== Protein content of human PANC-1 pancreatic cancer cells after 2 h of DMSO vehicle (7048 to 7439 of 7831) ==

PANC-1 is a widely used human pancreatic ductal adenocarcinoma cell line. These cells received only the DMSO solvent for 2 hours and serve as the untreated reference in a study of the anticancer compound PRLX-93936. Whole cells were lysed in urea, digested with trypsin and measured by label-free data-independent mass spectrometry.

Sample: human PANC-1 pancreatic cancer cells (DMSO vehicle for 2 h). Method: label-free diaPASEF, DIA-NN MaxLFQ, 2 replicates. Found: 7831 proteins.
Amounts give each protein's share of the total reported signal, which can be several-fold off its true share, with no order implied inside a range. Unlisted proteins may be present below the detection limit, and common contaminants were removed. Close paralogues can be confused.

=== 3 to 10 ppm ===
symbol	protein id
ABITRAM	Q9NX38
ADAM15	Q13444
ADCK1	Q86TW2
ADM	P35318
ADNP2	Q6IQ32
ADSS1	Q8N142
AEN	Q8WTP8
AGTPBP1	Q9UPW5
AIRIM	Q9NX04
ALDH6A1	Q02252
ALKBH6	Q3KRA9
ALMS1	Q8TCU4
AMN1	Q8IY45
AMOTL1	Q8IY63
AMPD3	Q01432
AMZ2	Q86W34
ANGPTL4	Q9BY76
ANTKMT	Q9BQD7
AOX1	Q06278
ARHGAP24	Q8N264
ARHGAP39	Q9C0H5
ARHGEF3	Q9NR81
ARHGEF40	Q8TER5
ARID5B	Q14865
ARL13B	Q3SXY8
ARMCX5	Q6P1M9
ARRDC1	Q8N5I2
ASNSD1	Q9NWL6
ASTE1	Q2TB18
ATAD2B	Q9ULI0
ATL1	Q8WXF7
ATP1A4	Q13733
ATP5MC2	Q06055
B3GNTL1	Q67FW5
B4GALNT1	Q00973
BCL3	P20749
BICRA	Q9NZM4
BICRAL	Q6AI39
BMPR2	Q13873
BOK	Q9UMX3
BRIP1	Q9BX63
BRPF1	P55201
BRSK2	Q8IWQ3
BST1	Q10588
C2CD2L	O14523
C2CD3	Q4AC94
C4orf46	Q504U0
CABIN1	Q9Y6J0
CACHD1	Q5VU97
CARD10	Q9BWT7
CCDC102A	Q96A19
CCDC14	Q49A88
CCDC61	Q9Y6R9
CCNT2	O60583
CCSER2	Q9H7U1
CDC42EP3	Q9UKI2
CDC6	Q99741
CDT1	Q9H211
CENPP	Q6IPU0
CENPQ	Q7L2Z9
CEP135	Q66GS9
CEP170B	Q9Y4F5
CEP57	Q86XR8
CFAP410	O43822
CFAP97	Q9P2B7
CGREF1	Q99674
CHML	P26374
CITED2	Q99967
CLIP4	Q8N3C7
CLK1	P49759
CLK2	P49760
CLK4	Q9HAZ1
CLYBL	Q8N0X4
CNTNAP3	Q9BZ76
COL6A2	P12110
COP1	Q8NHY2
CPLX1	O14810
CPQ	Q9Y646
CPS1	P31327
CRACR2B	Q8N4Y2
CRAMP1	Q96RY5
CROT	Q9UKG9
CYP27A1	Q02318
DCAF15	Q66K64
DCBLD1	Q8N8Z6
DCLK2	Q8N568
DCUN1D4	Q92564
DDHD1	Q8NEL9
DDHD2	O94830
DDR1	Q08345
DDX53	Q86TM3
DENND4A	Q7Z401
DEPDC1	Q5TB30
DEPDC7	Q96QD5
DHRS3	O75911
DIP2A	Q14689
DLL3	Q9NYJ7
DMWD	Q09019
DMXL1	Q9Y485
DPH7	Q9BTV6
DPY19L4	Q7Z388
DTD2	Q96FN9
DTX2	Q86UW9
DUSP14	O95147
DYNLT2B	Q8WW35
E2F5	Q15329
E2F8	A0AVK6
EFEMP1	Q12805
EIF2AK3	Q9NZJ5
EME1	Q96AY2
ENGASE	Q8NFI3
ENPP1	P22413
ENTPD6	O75354
EOLA1	Q8TE69
ESCO2	Q56NI9
EXO1	Q9UQ84
FAM117B	Q6P1L5
FAM118A	Q9NWS6
FAM171A1	Q5VUB5
FAM193A	P78312
FAM241A	Q8N8J7
FAM43A	Q8N2R8
FAM53B	Q14153
FAM76A	Q8TAV0
FANCG	O15287
FBXL19	Q6PCT2
FBXL6	Q8N531
FBXW8	Q8N3Y1
FEM1A	Q9BSK4
FGD1	P98174
FGD4	Q96M96
FOXC1	Q12948
FOXM1	Q08050
FOXP4	Q8IVH2
FRMD4A	Q9P2Q2
FRS2	Q8WU20
FSD1	Q9BTV5
FUT4	P22083
FZD2	Q14332
FZR1	Q9UM11
GAL	P22466
GPAM	Q9HCL2
GPR108	Q9NPR9
GPRASP1	Q5JY77
GPSM2	P81274
GSTCD	Q8NEC7
GSTM4	Q03013
GTPBP2	Q9BX10
HDDC3	Q8N4P3
HECW2	Q9P2P5
HMG20B	Q9P0W2
HMX3	A6NHT5
HOOK2	Q96ED9
HOXB9	P17482
HSCB	Q8IWL3
HYAL2	Q12891
ICA1L	Q8NDH6
ICE1	Q9Y2F5
IFNGR1	P15260
IFT43	Q96FT9
IFT46	Q9NQC8
IFT80	Q9P2H3
IFT81	Q8WYA0
IGFBP4	P22692
IGSF8	Q969P0
IMMP1L	Q96LU5
IMPA2	O14732
ING1	Q9UK53
INPP4B	O15327
INPP5B	P32019
INPP5K	Q9BT40
IRF9	Q00978
IRS2	Q9Y4H2
ITFG2	Q969R8
JAG1	P78504
JMY	Q8N9B5
JRK	O75564
KANK1	Q14678
KANSL1	Q7Z3B3
KAT14	Q9H8E8
KATNBL1	Q9H079
KCTD20	Q7Z5Y7
KDM4B	O94953
KIAA0513	O60268
KIAA0586	Q9BVV6
KIAA1549	Q9HCM3
KIAA1549L	Q6ZVL6
KLHDC10	Q6PID8
KLHL20	Q9Y2M5
L1RE1	Q9UN81
LAMC2	Q13753
LIN28B	Q6ZN17
LNX2	Q8N448
LRFN1	Q9P244
LRP5	O75197
LRRC8B	Q6P9F7
LTO1	Q8WV07
LYSMD1	Q96S90
LYSMD3	Q7Z3D4
MAN2B2	Q9Y2E5
MAP7	Q14244
MAPK11	Q15759
MAPK6	Q16659
MARVELD2	Q8N4S9
MAST2	Q6P0Q8
MBIP	Q9NS73
MCRS1	Q96EZ8
MED26	O95402
MELTF	P08582
MGAT5	Q09328
MGRN1	O60291
MLLT10	P55197
MMP2	P08253
MPPE1	Q53F39
MREG	Q8N565
MSL2	Q9HCI7
MTF1	Q14872
MTMR3	Q13615
NAAA	Q02083
NAGPA	Q9UK23
NBEAL1	Q6ZS30
NBEAL2	Q6ZNJ1
NBR1	Q14596
NCOA1	Q15788
NECTIN1	Q15223
NFATC3	Q12968
NFE2L1	Q14494
NMRK1	Q9NWW6
NPHP4	O75161
NR2C1	P13056
NSUN3	Q9H649
NSUN6	Q8TEA1
NUDT12	Q9BQG2
OBSL1	O75147
ODF2	Q5BJF6
ODF2L	Q9ULJ1
OTUB2	Q96DC9
OXR1	Q8N573
PAN2	Q504Q3
PAN3	Q58A45
PARP16	Q8N5Y8
PATZ1	Q9HBE1
PAX2	Q02962
PCGF2	P35227
PDCD7	Q8N8D1
PDK3	Q15120
PDP2	Q9P2J9
PDSS1	Q5T2R2
PHF1	O43189
PHF20L1	A8MW92
PI4K2B	Q8TCG2
PIAS2	O75928
PIK3C2B	O00750
PIK3CD	O00329
PLA2G12A	Q9BZM1
PLCD3	Q8N3E9
PLCH2	O75038
PLD2	O14939
PLEKHM2	Q8IWE5
POLG2	Q9UHN1
POLK	Q9UBT6
POLL	Q9UGP5
PPP1R13B	Q96KQ4
PPP1R15B	Q5SWA1
PPP1R16A	Q96I34
PPP1R37	O75864
PPP2R3A	Q06190
PRDM16	Q9HAZ2
PRDM2	Q13029
PRICKLE3	O43900
PRKD3	O94806
PRMT6	Q96LA8
PROSER1	Q86XN7
PSMC3IP	Q9P2W1
PSRC1	Q6PGN9
PTGFRN	Q9P2B2
PTPN13	Q12923
PTPN21	Q16825
PWWP2B	Q6NUJ5
PXDC1	Q5TGL8
PYROXD1	Q8WU10
RAB20	Q9NX57
RAD54L2	Q9Y4B4
RAI14	Q9P0K7
RALGAPA1	Q6GYQ0
RAP1GAP2	Q684P5
RASA2	Q15283
RBM41	Q96IZ5
RESF1	Q9HCM1
RETREG2	Q8NC44
RGPD1	P0DJD0
RGS12	O14924
RGS17	Q9UGC6
RHBDD3	Q9Y3P4
RNF145	Q96MT1
RNF6	Q9Y252
ROGDI	Q9GZN7
RUBCN	Q92622
RUSC2	Q8N2Y8
RXRA	P19793
RXYLT1	Q9Y2B1
SAMD9	Q5K651
SAP30L	Q9HAJ7
SBNO2	Q9Y2G9
SENP7	Q9BQF6
SESN2	P58004
SETD1B	Q9UPS6
SETMAR	Q53H47
SGK3	Q96BR1
SH2B3	Q9UQQ2
SH3RF2	Q8TEC5
SIVA1	O15304
SLC11A2	P49281
SLC1A4	P43007
SLC20A2	Q08357
SLC30A5	Q8TAD4
SLC44A2	Q8IWA5
SLC45A1	Q9Y2W3
SLC5A3	P53794
SNCB	Q16143
SNRNP35	Q16560
SNRNP48	Q6IEG0
SNX10	Q9Y5X0
SNX29	Q8TEQ0
SNX30	Q5VWJ9
SP110	Q9HB58
SP4	Q02446
SPATA33	Q96N06
SPHK2	Q9NRA0
SPOP	O43791
SSBP4	Q9BWG4
SSH2	Q76I76
STK11	Q15831
STOML1	Q9UBI4
STRIP2	Q9ULQ0
STX17	P56962
SWI5	Q1ZZU3
TAF1C	Q15572
TAPT1	Q6NXT6
TBC1D7	Q9P0N9
TCF3	P15923
TFDP2	Q14188
TMEM248	Q9NWD8
TMEM259	Q4ZIN3
TOP1MT	Q969P6
TRAK2	O60296
TRAPPC14	Q8WVR3
TRAPPC2	P0DI81
TRIM37	O94972
TRIM68	Q6AZZ1
TROAP	Q12815
TRPM4	Q8TD43
TSPAN9	O75954
TTC33	Q6PID6
UBN1	Q9NPG3
UBN2	Q6ZU65
UBXN2A	P68543
UPK1B	O75841
USP12	O75317
VEZF1	Q14119
WDFY2	Q96P53
WDR19	Q8NEZ3
WDR54	Q9H977
WHAMM	Q8TF30
WLS	Q5T9L3
WSB2	Q9NYS7
XRCC3	O43542
YOD1	Q5VVQ6
YY1AP1	Q9H869
ZBED1	O96006
ZBTB1	Q9Y2K1
ZBTB24	O43167
ZBTB7B	O15156
ZDHHC3	Q9NYG2
ZNF446	Q9NWS9
ZNF462	Q96JM2
ZNF574	Q6ZN55
ZNF595	Q8IYB9
ZNF646	O15015
ZNF655	Q8N720
ZNF76	P36508
ZRSR2P1	Q15695

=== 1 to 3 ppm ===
gene	accession
AFF1	P51825
B3GNT2	Q9NY97
BDP1	A6H8Y1
C15orf61	A6NNL5
ETV3	P41162
KLF10	Q13118
RECK	O95980
RIC8B	Q9NVN3
SS18L1	O75177
TIRAP	P58753